Rps27a – Ubiquitin-ribosomal protein eS31 fusion protein, Rattus norvegicus

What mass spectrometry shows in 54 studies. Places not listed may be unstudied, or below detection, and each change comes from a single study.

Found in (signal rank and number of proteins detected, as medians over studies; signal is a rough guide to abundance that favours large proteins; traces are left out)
• trigeminal ganglion | #17 of 4800 (1 study)
• cerebrospinal fluid | #10 of 990 (1 study)
• testis | #18 of 2900 (3 studies, 13 to 80)
• bone marrow mesenchymal stromal cells | #30 of 7300 (1 study)
• submandibular gland | #48 of 4700 (1 study)
• neurointermediate lobe of pituitary | #59 of 7000 (1 study)
• liver microtissues | #24 of 880 (1 study)
• glomerulus | #70 of 6200 (1 study)
• kidney | #51 of 2900 (5 studies, 38 to 3400)
• spleen | #53 of 2600 (1 study)
• atrial cardiomyocytes | #76 of 4400 (1 study)
• kidney tubules | #95 of 5900 (1 study)
• muscle | #53 of 1400 (1 study)
• NR8383 cells | #96 of 3600 (2 studies, 46 to 150)
• brain | #96 of 2800 (7 studies, 15 to 490)
• heart primordium | #160 of 7200 (1 study)
• lung | #100 of 2700 (1 study)
• frontal cortex | #150 of 4800 (1 study)
• primitive heart tube | #190 of 7100 (1 study)
• neocortex | #140 of 3300 (1 study)
• oligodendrocyte precursor cells | #150 of 3400 (1 study)
• hippocampus | #150 of 3100 (5 studies, 84 to 830)
• left atrium | #220 of 5600 (1 study)
• right ventricle | #230 of 5300 (1 study)
• right atrium | #240 of 5700 (1 study)
• cerebellum molecular layer | #230 of 5100 (1 study)
• blood | #120 of 1400 (1 study)
• liver | #170 of 2600 (7 studies, 27 to 460)
• cardiomyocyte-neuron co-culture | #170 of 2500 (1 study)
• skeletal muscle | #150 of 1700 (1 study)
• cerebellar white matter | #250 of 4900 (1 study)
• PC12 cells | #220 of 3600 (1 study)
• INS-1E cells | #310 of 6300 (2 studies, 290 to 340)
• left ventricle | #290 of 5400 (1 study)
• heart | #270 of 4400 (7 studies, 99 to 1700)
• NR8383 macrophages | #170 of 1300 (1 study)
• R28 cells | #400 of 4200 (1 study)
• spermatids | #470 of 4200 (1 study)
• biotube graft | #290 of 1600 (1 study)
• spermatocytes | #500 of 4300 (1 study)
• Sertoli cells | #630 of 4400 (1 study)
• thymus | #730 of 3800 (1 study)
• visual cortex | #640 of 1900 (1 study)
• cardiomyocytes | #900 of 3500 (2 studies, 850 to 950)

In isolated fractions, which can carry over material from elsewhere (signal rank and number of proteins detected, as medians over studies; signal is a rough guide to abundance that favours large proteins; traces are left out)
• L6 myoblasts, membranes | #43 of 6200 (1 study)
• cultured neurons, membranes | #52 of 2300 (1 study)
• INS-1E cells, membranes | #250 of 9300 (1 study)
• INS-1E cells, nucleus | #270 of 9300 (1 study)
• spleen, extracellular matrix extract | #93 of 480 (1 study)
• INS-1E cells, cytoplasm | #510 of 6800 (1 study)
• right ventricle, mitochondria | #460 of 2500 (1 study)

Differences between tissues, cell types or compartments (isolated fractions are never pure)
• femoral bone tissue of rats | defect callus with scaffold vs contralateral bone, diabetic rats, 21 days | 1.3x higher (n=4)
• Rattus norvegicus INS-1E cells | nucleus vs total lysate | 1.7x higher (n=3)
• Rattus norvegicus | testis vs liver, both fresh frozen | 1.5x higher (n=4)